## Cer 18:0;O3/24:1;O

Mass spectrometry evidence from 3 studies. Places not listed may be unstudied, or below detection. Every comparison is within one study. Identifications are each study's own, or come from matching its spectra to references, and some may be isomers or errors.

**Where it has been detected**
intestinal lumen (Homo sapiens)  1 study
stool (Homo sapiens)  1 study
feces (Mus musculus)  1 study
small intestine (Mus musculus)  1 study

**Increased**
plasma of female mice with experimental autoimmune encephalomyelitis; lauric acid-rich diet vs normal chow, both with vehicle: 1.8x (n=9)